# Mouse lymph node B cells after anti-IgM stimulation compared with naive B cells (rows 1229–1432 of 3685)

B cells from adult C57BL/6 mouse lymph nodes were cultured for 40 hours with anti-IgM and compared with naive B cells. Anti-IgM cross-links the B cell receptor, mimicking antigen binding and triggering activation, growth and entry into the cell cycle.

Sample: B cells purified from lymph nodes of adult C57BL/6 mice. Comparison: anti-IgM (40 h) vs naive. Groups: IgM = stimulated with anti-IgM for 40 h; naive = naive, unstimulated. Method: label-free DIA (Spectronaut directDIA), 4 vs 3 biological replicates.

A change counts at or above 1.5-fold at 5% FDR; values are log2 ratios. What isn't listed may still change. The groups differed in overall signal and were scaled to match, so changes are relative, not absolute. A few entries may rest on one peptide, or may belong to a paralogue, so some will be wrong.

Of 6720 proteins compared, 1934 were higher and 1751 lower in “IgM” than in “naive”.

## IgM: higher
[Pyruvate dehydrogenase [acetyl-transferring]]-phosphatase 2, mitochondrial (Pdp2): +1.7, 4/4 agree; Protein wntless homolog (Wls): +1.7, 3/3 agree; Bifunctional arginine demethylase and lysyl-hydroxylase JMJD6 (Jmjd6): +1.7, 4/4 agree; Large ribosomal subunit protein P2 (Rplp2): +1.7, 4/4 agree; 28S rRNA (cytosine-C(5))-methyltransferase (Nop2): +1.7, 4/4 agree; Proto-oncogene c-Rel (Rel): +1.7, 4/4 agree; Stress-70 protein, mitochondrial (Hspa9): +1.7, 4/4 agree; UDP-glucose 6-dehydrogenase (Ugdh): +1.7, 4/4 agree; Protein RRP5 homolog (Pdcd11): +1.7, 4/4 agree; tRNA N(3)-cytidine methyltransferase METTL2 (Mettl2): +1.7, 4/4 agree; Mannosyl-oligosaccharide 1,2-alpha-mannosidase IB (Man1a2): +1.7, 4/4 agree; Lipoyl synthase, mitochondrial (Lias): +1.7, 4/4 agree; Neudesin (Nenf): +1.7, 4/4 agree; E3 ubiquitin-protein ligase RNFT1 (Rnft1): +1.7, 3/3 agree; Ubiquitin carboxyl-terminal hydrolase 34 (Usp34): +1.7, 4/4 agree; Heat shock protein HSP 90-beta (Hsp90ab1): +1.7, 4/4 agree; Guanine nucleotide-binding protein subunit alpha-14 (Gna14): +1.7, 3/3 agree; ATP synthase F(0) complex subunit 8 (Mtatp8): +1.7, 4/4 agree; Signal transducer and activator of transcription 4 (Stat4): +1.7, 4/4 agree.
Uridine 5'-monophosphate synthase (Umps): +1.7, 4/4 agree; Hypermethylated in cancer 2 protein (Hic2): +1.7, 4/4 agree; Geranylgeranyl transferase type-2 subunit beta (Rabggtb): +1.7, 4/4 agree; Centromere protein P (Cenpp): +1.7, 3/3 agree; Mitochondrial intermediate peptidase (Mipep): +1.7, 4/4 agree; Protein FAM98A (Fam98a): +1.7, 4/4 agree; Small ribosomal subunit protein eS19 (Rps19): +1.7, 4/4 agree; Fatty acid synthase (Fasn): +1.7, 4/4 agree; Snurportin-1 (Snupn): +1.7, 4/4 agree; Glucose-induced degradation protein 8 homolog (Gid8): +1.7, 4/4 agree; ORM1-like protein 2 (Ormdl2): +1.7, 4/4 agree; Suppressor of SWI4 1 homolog (Ppan): +1.7, 4/4 agree; NGFI-A-binding protein 2 (Nab2): +1.7, 4/4 agree; Large ribosomal subunit protein mL50 (Mrpl50): +1.7, 4/4 agree; Protein arginine N-methyltransferase 5 (Prmt5): +1.7, 4/4 agree; Neutral amino acid transporter B(0) (Slc1a5): +1.7, 4/4 agree; MKI67 FHA domain-interacting nucleolar phosphoprotein (Nifk): +1.7, 4/4 agree; Sodium/potassium-transporting ATPase subunit alpha-1 (Atp1a1): +1.7, 4/4 agree; Large ribosomal subunit protein uL22 (Rpl17): +1.7, 4/4 agree.
DNA-directed RNA polymerases I and III subunit RPAC1 (Polr1c): +1.7, 4/4 agree; FAST kinase domain-containing protein 2, mitochondrial (Fastkd2): +1.7, 4/4 agree; Protein MEMO1 (Memo1): +1.7, 4/4 agree; Ran-binding protein 9 (Ranbp9): +1.7, 4/4 agree; Neuroplastin (Nptn): +1.7, 4/4 agree; Large ribosomal subunit protein eL27 (Rpl27): +1.7, 4/4 agree; N-acetylgalactosaminyltransferase 7 (Galnt7): +1.7, 4/4 agree; Eukaryotic translation initiation factor 4 gamma 1 (Eif4g1): +1.7, 4/4 agree; Poly(A) polymerase gamma (Papolg): +1.7, 4/4 agree; DNA-directed RNA polymerase I subunit RPA49 (Polr1e): +1.6, 4/4 agree; ATPase PAAT (Paat): +1.6, 4/4 agree; Q6BMS1 homolog, ribosome assembly protein (Yeast) (Bms1): +1.6, 4/4 agree; Tropomyosin alpha-1 chain (Tpm1): +1.6, 4/4 agree; Glutamine--fructose-6-phosphate aminotransferase [isomerizing] 1 (Gfpt1): +1.6, 4/4 agree; Influenza virus NS1A-binding protein homolog (Ivns1abp): +1.6, 4/4 agree; Small ribosomal subunit protein uS2 (Rpsa): +1.6, 4/4 agree; Inositol-tetrakisphosphate 1-kinase (Itpk1): +1.6, 4/4 agree; Mitochondrial import inner membrane translocase subunit Tim9 (Timm9): +1.6, 4/4 agree; Protein NDRG1 (Ndrg1): +1.6, 4/4 agree.
Protein arginine N-methyltransferase 6 (Prmt6): +1.6, 4/4 agree; Ribosome quality control complex subunit TCF25 (Tcf25): +1.6, 4/4 agree; Gamma-aminobutyric acid receptor-associated protein-like 2 (Gabarapl2): +1.6, 4/4 agree; RWD domain-containing protein 1 (Rwdd1): +1.6, 4/4 agree; Transcription factor BTF3 (Btf3): +1.6, 4/4 agree; Probable ATP-dependent RNA helicase DDX27 (Ddx27): +1.6, 4/4 agree; RasGAP-activating-like protein 1 (Rasal1): +1.6, 4/4 agree; 12S rRNA N(4)-cytidine methyltransferase METTL15 (Mettl15): +1.6, 4/4 agree; Peptidyl-prolyl cis-trans isomerase D (Ppid): +1.6, 4/4 agree; Transforming growth factor beta-1 proprotein (Tgfb1): +1.6, 4/4 agree; TNF receptor-associated factor 3 (Traf3): +1.6, 4/4 agree; N-alpha-acetyltransferase 16, NatA auxiliary subunit (Naa16): +1.6, 4/4 agree; N-acylglucosamine 2-epimerase (Renbp): +1.6, 4/4 agree; Phosphoglycerate kinase 1 (Pgk1): +1.6, 4/4 agree; Large ribosomal subunit protein bL34m (Mrpl34): +1.6, 4/4 agree; Protein CMSS1 (Cmss1): +1.6, 4/4 agree; L-aminoadipate-semialdehyde dehydrogenase-phosphopantetheinyl transferase (Aasdhppt): +1.6, 4/4 agree; N-alpha-acetyltransferase 10 (Naa10): +1.6, 4/4 agree; Nuclear pore glycoprotein p62 (Nup62): +1.6, 4/4 agree.
FAST kinase domain-containing protein 5, mitochondrial (Fastkd5): +1.6, 4/4 agree; TNF receptor-associated factor 6 (Traf6): +1.6, 4/4 agree; Large ribosomal subunit protein eL29 (Rpl29): +1.6, 4/4 agree; BolA-like protein 2 (Bola2): +1.6, 4/4 agree; Nucleolar complex protein 2 homolog (Noc2l): +1.6, 4/4 agree; Putative lipid scramblase CLPTM1 (Clptm1): +1.6, 4/4 agree; ER degradation-enhancing alpha-mannosidase-like protein 3 (Edem3): +1.6, 4/4 agree; Cytosol aminopeptidase (Lap3): +1.6, 4/4 agree; 2-oxoglutarate and iron-dependent oxygenase domain-containing protein 3 (Ogfod3): +1.6, 4/4 agree; Large ribosomal subunit protein eL28 (Rpl28): +1.6, 4/4 agree; Ras GTPase-activating protein-binding protein 1 (G3bp1): +1.6, 4/4 agree; Importin-7 (Ipo7): +1.6, 4/4 agree; ERO1-like protein alpha (Ero1a): +1.6, 4/4 agree; Zinc finger CCHC domain-containing protein 9 (Zcchc9): +1.6, 4/4 agree; Nucleolar protein 11 (Nol11): +1.6, 4/4 agree; Small ribosomal subunit protein eS28 (Rps28): +1.6, 4/4 agree; Cardiolipin synthase (CMP-forming) (Crls1): +1.6, 4/4 agree; Phosphatidylinositol 4-phosphate 5-kinase type-1 gamma (Pip5k1c): +1.6, 4/4 agree; Plasmanylethanolamine desaturase 1 (Peds1): +1.6, 3/3 agree.
Thioredoxin domain-containing protein 5 (Txndc5): +1.6, 4/4 agree; Lysophospholipid acyltransferase LPCAT4 (Lpcat4): +1.6, 3/3 agree; Cytospin-A (Specc1l): +1.6, 4/4 agree; Ectonucleoside triphosphate diphosphohydrolase 6 (Entpd6): +1.6, 4/4 agree; Probable RNA-binding protein 19 (Rbm19): +1.6, 4/4 agree; DNA replication complex GINS protein PSF2 (Gins2): +1.6, 4/4 agree; Polycomb group RING finger protein 5 (Pcgf5): +1.6, 4/4 agree.

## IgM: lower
U8 snoRNA-decapping enzyme (Nudt16): -1.8, 4/4 agree; Long-chain fatty acid transport protein 4 (Slc27a4): -1.8, 4/4 agree; Histone H1.4 (H1-4): -1.8, 4/4 agree; ATP-dependent RNA helicase DHX58 (Dhx58): -1.8, 4/4 agree; Cysteine-rich protein 1 (Crip1): -1.8, 4/4 agree; Glucose 1,6-bisphosphate synthase (Pgm2l1): -1.8, 4/4 agree; B-cell antigen receptor complex-associated protein alpha chain (Cd79a): -1.8, 4/4 agree; Peroxiredoxin-5, mitochondrial (Prdx5): -1.8, 4/4 agree; E3 ubiquitin-protein ligase HECTD3 (Hectd3): -1.8, 4/4 agree; LIM domain-containing protein 2 (Limd2): -1.8, 4/4 agree; Transforming growth factor-beta receptor-associated protein 1 (Tgfbrap1): -1.8, 4/4 agree; Prostaglandin reductase-3 (Ptgr3): -1.8, 4/4 agree; Microsomal glutathione S-transferase 1 (Mgst1): -1.8, 2/2 agree; Rho GDP-dissociation inhibitor 2 (Arhgdib): -1.8, 4/4 agree; Histone deacetylase 4 (Hdac4): -1.8, 4/4 agree; NEDD4-binding protein 2-like 1 (N4bp2l1): -1.8, 3/3 agree; Eukaryotic translation initiation factor 1b (Eif1b): -1.8, 4/4 agree; Cystatin-C (Cst3): -1.8, 4/4 agree; Putative P2Y purinoceptor 10 (P2ry10): -1.8, 2/2 agree; Endosomal/lysosomal proton channel TMEM175 (Tmem175): -1.8, 4/4 agree; Protein DOP1B (Dop1b): -1.8, 4/4 agree; Non-lysosomal glucosylceramidase (Gba2): -1.8, 4/4 agree; Carbonyl reductase [NADPH] 3 (Cbr3): -1.8, 4/4 agree; 6-phosphofructo-2-kinase/fructose-2,6-bisphosphatase 4 (Pfkfb4): -1.8, 4/4 agree; Polyisoprenoid diphosphate/phosphate phosphohydrolase PLPP6 (Plpp6): -1.8, 3/3 agree; Histone-arginine methyltransferase METTL23 (Mettl23): -1.8, 4/4 agree; Zinc finger protein 746 (Znf746): -1.8, 2/2 agree.
Bifunctional polynucleotide phosphatase/kinase (Pnkp): -1.8, 4/4 agree; Core histone macro-H2A.1 (Macroh2a1): -1.8, 4/4 agree; Sorting nexin-8 (Snx8): -1.8, 4/4 agree; Malonyl-CoA decarboxylase, mitochondrial (Mlycd): -1.8, 4/4 agree; Centrosomal protein of 68 kDa (Cep68): -1.8, 4/4 agree; Zinc finger MYND domain-containing protein 11 (Zmynd11): -1.8, 4/4 agree; Lysosomal-trafficking regulator (Lyst): -1.8, 4/4 agree; Steryl-sulfatase (Sts): -1.8, 4/4 agree; Cerebral cavernous malformations protein 2 homolog (Ccm2): -1.8, 4/4 agree; Phosphatidylcholine transfer protein (Pctp): -1.8, 4/4 agree; Neutral cholesterol ester hydrolase 1 (Nceh1): -1.8, 4/4 agree; Sortilin-related receptor (Sorl1): -1.8, 4/4 agree; Male-specific lethal 1 homolog (Msl1): -1.8, 4/4 agree; Histone H1.2 (H1-2): -1.8, 4/4 agree; Cordon-bleu protein-like 1 (Cobll1): -1.8, 4/4 agree; TBC1 domain family member 8B (Tbc1d8b): -1.7, 4/4 agree; Small vasohibin-binding protein (Svbp): -1.7, 3/3 agree; E9ArfGAP with dual PH domains 1 (Adap1): -1.7, 4/4 agree; Chromobox protein homolog 1 (Cbx1): -1.7, 4/4 agree; Serine hydrolase RBBP9 (Rbbp9): -1.7, 4/4 agree; Aldehyde dehydrogenase family 3 member A2 (Aldh3a2): -1.7, 4/4 agree; E9TATA-box binding protein associated factor 4 (Taf4): -1.7, 4/4 agree; Apolipoprotein A-I (Apoa1): -1.7, 4/4 agree; Nuclear factor 1 C-type (Nfic): -1.7, 3/3 agree; Antigen-presenting glycoprotein CD1d1 (Cd1d1): -1.7, 4/4 agree; Lipase maturation factor 1 (Lmf1): -1.7, 4/4 agree; Nucleotide triphosphate diphosphatase NUDT15 (Nudt15): -1.7, 4/4 agree.
E3 ubiquitin-protein ligase CBL-B (Cblb): -1.7, 4/4 agree; Serine/threonine-protein kinase DCLK2 (Dclk2): -1.7, 4/4 agree; F-box only protein 7 (Fbxo7): -1.7, 4/4 agree; Bromodomain and PHD finger-containing protein 3 (Brpf3): -1.7, 3/3 agree; Lamin-B2 (Lmnb2): -1.7, 4/4 agree; Tripartite motif-containing protein 59 (Trim59): -1.7, 4/4 agree; ARF GTPase-activating protein GIT2 (Git2): -1.7, 4/4 agree; DENN domain-containing protein 1B (Dennd1b): -1.7, 4/4 agree; Nuclear autoantigen Sp-100 (Sp100): -1.7, 4/4 agree; Poly [ADP-ribose] polymerase 1 (Parp1): -1.7, 4/4 agree; AP-5 complex subunit zeta-1 (Ap5z1): -1.7, 4/4 agree; Patatin-like phospholipase domain-containing protein 2 (Pnpla2): -1.7, 4/4 agree; WD repeat-containing protein 91 (Wdr91): -1.7, 4/4 agree; Cyclin-dependent kinase 19 (Cdk19): -1.7, 3/3 agree; N-acylneuraminate cytidylyltransferase (Cmas): -1.7, 4/4 agree; 182 kDa tankyrase-1-binding protein (Tnks1bp1): -1.7, 4/4 agree; Bridge-like lipid transfer protein family member 3B (Bltp3b): -1.7, 4/4 agree; Apoptotic protease-activating factor 1 (Apaf1): -1.7, 4/4 agree; Histone H1t (H1-6): -1.7, 4/4 agree; Filamin-A (Flna): -1.7, 4/4 agree; UPF0598 protein C8orf82 homolog (Q8VE95): -1.7, 4/4 agree; Acylphosphatase-1 (Acyp1): -1.7, 4/4 agree; Serine/threonine-protein kinase D2 (Prkd2): -1.7, 4/4 agree; Acyl-coenzyme A thioesterase 2, mitochondrial (Acot2): -1.7, 4/4 agree; AP-1 complex subunit sigma-2 (Ap1s2): -1.7, 3/3 agree; Bromodomain-containing protein 9 (Brd9): -1.7, 4/4 agree; Decreased expression in renal and prostate cancer protein (Derpc): -1.7, 4/4 agree.
Acyl-CoA-binding domain-containing protein 5 (Acbd5): -1.7, 2/2 agree; Nuclear transcription factor Y subunit alpha (Nfya): -1.7, 4/4 agree; Dol-P-Man:Man(7)GlcNAc(2)-PP-Dol alpha-1,6-mannosyltransferase (Alg12): -1.7, 4/4 agree; GRAM domain-containing protein 4 (Gramd4): -1.7, 4/4 agree; Paired amphipathic helix protein Sin3b (Sin3b): -1.7, 4/4 agree; Janus kinase and microtubule-interacting protein 1 (Jakmip1): -1.7, 4/4 agree; Cytosolic endo-beta-N-acetylglucosaminidase (Engase): -1.7, 4/4 agree; Q80Rho GTPase activating protein 4 (Arhgap4): -1.7, 4/4 agree; Transcription factor MafK (Mafk): -1.7, 4/4 agree; Nucleoside diphosphate kinase 3 (Nme3): -1.6, 4/4 agree; Cold-inducible RNA-binding protein (Cirbp): -1.6, 4/4 agree; Protein THEMIS2 (Themis2): -1.6, 4/4 agree; HCLS1-binding protein 3 (Hs1bp3): -1.6, 4/4 agree; PHD finger protein 12 (Phf12): -1.6, 4/4 agree; Cytoskeleton-associated protein 4 (Ckap4): -1.6, 4/4 agree; NPC intracellular cholesterol transporter 1 (Npc1): -1.6, 4/4 agree; Fibronectin type-III domain-containing protein 3A (Fndc3a): -1.6, 3/3 agree; Nuclear transcription factor Y subunit beta (Nfyb): -1.6, 4/4 agree; Single Ig IL-1-related receptor (Sigirr): -1.6, 4/4 agree; Oxaloacetate tautomerase Fahd2a, mitochondrial (Fahd2a): -1.6, 4/4 agree; Lamin-B1 (Lmnb1): -1.6, 4/4 agree.